Title: Mus musculus Aqp4 Aquaporin-4

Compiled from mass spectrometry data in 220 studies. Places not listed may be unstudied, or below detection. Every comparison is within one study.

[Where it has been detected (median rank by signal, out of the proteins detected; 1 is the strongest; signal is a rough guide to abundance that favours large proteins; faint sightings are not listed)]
cerebral microvessels: no. 44 of 2300 (1 study)
brainstem: no. 180 of 5000 (2 studies, 120 to 240)
cerebellum: no. 500 of 3500 (12 studies, middle half 250 to 850)
circle of Willis: no. 550 of 4000 (1 study)
hypothalamus: no. 640 of 5000 (8 studies, middle half 430 to 880)
spinal cord: no. 530 of 3300 (6 studies, 160 to 1200)
mixed forebrain culture: no. 600 of 3300 (1 study)
frontal cortex: no. 730 of 4200 (1 study)
forebrain: no. 780 of 4700 (2 studies, 700 to 860)
cortico-hippocampal neurons: no. 720 of 3800 (1 study)
colon epithelial cells: no. 900 of 5800 (4 studies, 600 to 2100)
ventral mesencephalon: no. 460 of 1500 (1 study)
corpus callosum: no. 860 of 5100 (2 studies, 420 to 1300)
intestinal epithelial cells: no. 1100 of 7300 (1 study)
trachea: no. 460 of 1300 (1 study)
medial forebrain bundle: no. 510 of 1500 (1 study)
retina: no. 900 of 4400 (13 studies, middle half 750 to 1400)
hippocampus: no. 930 of 4200 (38 studies, middle half 620 to 1400)
cerebrospinal fluid: no. 670 of 2100 (2 studies, 340 to 1000)
brain: no. 1200 of 5600 (35 studies, middle half 810 to 2200)
cerebral cortex: no. 1100 of 5000 (13 studies, middle half 810 to 2200)
medial prefrontal cortex: no. 800 of 2400 (1 study)
cortical astrocytes: no. 1300 of 6500 (1 study)
olfactory bulb: no. 1000 of 3600 (1 study)
brain endothelial cells: no. 1200 of 4900 (4 studies, 490 to 2200)
cortex: no. 1000 of 3400 (4 studies, 820 to 1400)
colon epithelium (Mus musculus with Citrobacter rodentium): no. 1400 of 6300 (1 study)
hippocampal graft (Homo sapiens with Mus musculus): no. 1600 of 7600 (1 study)
thalamus: no. 1300 of 5200 (2 studies, 570 to 2100)
cortical GFP-negative cells: no. 1300 of 3900 (2 studies, 1200 to 1500)
large intestine: no. 1800 of 7300 (1 study)
colon: no. 1900 of 7500 (5 studies, 1000 to 2200)
neural retina: no. 1700 of 6200 (2 studies, 940 to 2500)
suprachiasmatic nucleus: no. 870 of 1500 (1 study)
hippocampal slice culture: no. 960 of 1800 (1 study)
distal colon: no. 1800 of 6000 (1 study)
prefrontal cortex: no. 1800 of 5600 (4 studies, 1100 to 3600)
ventral tegmental area: no. 1400 of 3200 (1 study)
nucleus accumbens: no. 1000 of 1500 (1 study)
dentate gyrus: no. 1700 of 3800 (2 studies, 1600 to 1800)
spinal cord macrophages: no. 2500 of 8400 (1 study)
Purkinje cells: no. 1400 of 2600 (1 study)
striatum: no. 2200 of 5100 (7 studies, 260 to 4100)
hippocampal CA pyramidal cell layer: no. 1900 of 3800 (1 study)
spinal cord stem cell cultures: no. 2200 of 4900 (1 study)
astrocytes: no. 2700 of 6800 (2 studies, 1600 to 3700)
hippocampal neurons: no. 2900 of 7300 (2 studies, 2300 to 3400)
skeletal muscle: no. 3000 of 7500 (2 studies, 2100 to 3900)
midbrain: no. 2500 of 5100 (1 study)
cortical cultures: no. 2400 of 4200 (1 study)
quadriceps muscle: no. 2100 of 3100 (1 study)
proximal colon: no. 2900 of 5900 (1 study)
microglia: no. 3400 of 7400 (3 studies, 2600 to 4400)
cortical cultures (Mus musculus with Human alphaherpesvirus 1): no. 2600 of 4100 (1 study)
kidney: no. 3400 of 6600 (8 studies, middle half 2800 to 4500)
colon (Mus musculus with Citrobacter rodentium): no. 2900 of 4700 (1 study)
dorsal root ganglion: no. 4500 of 7600 (2 studies, 2400 to 6500)
stomach: no. 4300 of 7100 (1 study)

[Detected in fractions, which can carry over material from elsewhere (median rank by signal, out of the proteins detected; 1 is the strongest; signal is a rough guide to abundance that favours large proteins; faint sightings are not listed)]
striatum, synaptosomes: no. 180 of 7800 (1 study)
cerebellum, synaptic membranes: no. 140 of 3000 (1 study)
spinal cord, insoluble fraction: no. 200 of 3800 (1 study)
brain and spinal cord, myelin: no. 250 of 4400 (1 study)
hippocampus, plaque penumbra 1: no. 88 of 360 (1 study)
hippocampus, plaque penumbra 2: no. 110 of 440 (1 study)
striatum, crude synaptosomes: no. 180 of 830 (1 study)
inferior colliculus, synaptosome-enriched P2 fraction: no. 470 of 4700 (1 study)
hippocampus, P2 membrane fraction: no. 370 of 2900 (1 study)
retina, membranes: no. 230 of 1100 (1 study)
striatum, synaptic membranes: no. 420 of 2400 (1 study)
cerebral cortex, cytosol: no. 800 of 8200 (1 study)
hippocampus, synaptic membranes: no. 490 of 2900 (1 study)
brain microvessels, microvascular fragments: no. 950 of 9100 (1 study)
hippocampus, synaptosomes: no. 710 of 4900 (4 studies, 300 to 1400)
cerebral cortex, synaptosomes: no. 820 of 6400 (2 studies, 460 to 1200)
hippocampus, cytosol: no. 900 of 7800 (1 study)
cortical neurons, membranes: no. 450 of 1900 (1 study)
frontal cortex, synaptosomes: no. 570 of 2800 (1 study)
brain, extracellular vesicles: no. 520 of 2100 (3 studies, 210 to 910)
prefrontal cortex, synaptic membranes: no. 650 of 3100 (1 study)
synaptosomes: no. 660 of 3000 (1 study)
brain, synaptic vesicles: no. 680 of 3100 (1 study)
brain, mitochondria: no. 680 of 2400 (1 study)
brain, membranes: no. 1200 of 3900 (3 studies, 790 to 1200)
cerebral cortex, synaptoneurosomes: no. 1800 of 8600 (1 study)

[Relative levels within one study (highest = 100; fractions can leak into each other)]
cerebellum 100, skeletal muscle 55, telencephalon 47, spleen 41, down to liver 23
brain 100, kidney 10, liver 3
cerebellum 100, hippocampus 39, cerebral cortex 30
brain 100, kidney 16, liver 13
brain 100, large intestine 20, stomach 5, kidney 4, down to skeletal muscle 3
dorsal spinal cord 100, dorsal root ganglion 3

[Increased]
4 weeks vs 1 week of age, in brain of C57BL/6J mice: 3.6× (n=9)
wild-type C. rodentium-attached cells (6 dpi) vs uninfected, in EpCAM+ colonic epithelial cells sorted from distal colon of C57BL/6 mice: 2.5× (n=3)
CRM12 C. rodentium-attached cells (6 dpi) vs uninfected, in EpCAM+ colonic epithelial cells sorted from distal colon of C57BL/6 mice: 2.4× (n=3)
lysolecithin lesion at 14 dpi vs no injection, in corpus callosum of mice: 1.8× (n=5)
Tg-SwDI vs wild type, both placebo treated, in hippocampus of female mice: 1.4× (n=4)
4 weeks vs 1 week of age, in kidney of C57BL/6J mice: 3× (n=10)
CDAHFD vs regular chow, in liver of mice: 8.6× (n=6)

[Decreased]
cardiac-specific Cox10 knockout vs wild type, in heart of young mice: 3.9× (n=5)
liver-specific Uox knockout vs control, in kidney of mice with hepatocyte-specific Uox deletion and control mice: 1.9× (n=6)
CGI-58 ASO vs control ASO, both on CDAHFD, in liver of mice fed a choline-deficient, L-amino acid-defined, high-fat diet: 1.5× (n=6)
treadmill exercise training vs sedentary, both on a high-fat diet, in liver of mice: 2.1× (n=8)
Pkp2 conditional knockout vs control, in right ventricle of mice: 1.9× (n=5)

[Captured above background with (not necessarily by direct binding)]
astrocyte TurboID pull-down vs tdTomato control pull-down, both PBS-injected, in streptavidin pull-downs of biotinylated proteins from cortex of adult mice with astrocyte-specific AAV expression: 2.8× (n=3)
astrocyte TurboID endfoot pull-down vs tdTomato control pull-down, both PBS-injected, in streptavidin pull-downs of biotinylated proteins from isolated cortical blood vessels of adult mice with astrocyte-specific AAV expression: 2.2× (n=3)
astrocyte TurboID endfoot pull-down vs tdTomato control pull-down, both LPS-injected, in streptavidin pull-downs of biotinylated proteins from isolated cortical blood vessels of adult mice with astrocyte-specific AAV expression: 3.5× (n=3)
TH-Cre;Rosa26-TurboID biotinylated-protein pull-down vs wild-type without TurboID, in streptavidin pull-downs from brainstem of adult mice: 2× (n=3)
Aldh1l1-TurboID astrocyte pull-down vs no-TurboID control pull-down, in streptavidin pull-downs from cortex of adult mice: quantified only in astrocyte TurboID (n=5)
TGOLN BioID pull-down vs luciferase BioID control, in BioID streptavidin pull-downs from cultured mouse cortical neurons: 2.5× (n=3)
VCAM1 co-IP vs control IgG co-IP, in anti-VCAM1 and control IgG co-immunoprecipitations from hippocampal synaptosomes of mice: 71× (n=4)

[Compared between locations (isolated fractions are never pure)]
brain capillary fraction vs whole brain lysate, in Mus musculus: 2.5× higher (n=4)
cerebellum vs hippocampus, males, in Mus musculus synaptic membranes: 2.2× higher (n=4)
GFP-positive interneurons vs GFP-negative cells, both from sham mice, in Mus musculus: 3.8× lower (n=6)
GFP-positive interneurons vs GFP-negative cells, both sham, in Mus musculus: 3.5× lower (n=6)
dorsal spinal cord vs dorsal root ganglia, in Mus musculus: 38× higher (n=6)
heart vs skeletal muscle, in Mus musculus: 1.6× lower (n=4)
kidney vs brain, in Mus musculus: 10× lower (n=2)
kidney vs brain, in Mus musculus: 6.4× lower (n=2)
kidney vs liver, ZT4, in Mus musculus nuclear extract: quantified only in Kidney ZT4 (n=3)
kidney vs liver, ZT7, in Mus musculus nuclear extract: quantified only in Kidney ZT7 (n=3)
kidney vs liver, ZT10, in Mus musculus nuclear extract: quantified only in Kidney ZT10 (n=3)
liver vs brain, in Mus musculus: 31× lower (n=2)
liver vs brain, in Mus musculus: 8× lower (n=2)
outer nuclear layer vs photoreceptor segments, in control mice, in Mus musculus: 5.2× higher (n=6)
telencephalon vs cerebellum, in Mus musculus: 2.2× lower (n=4)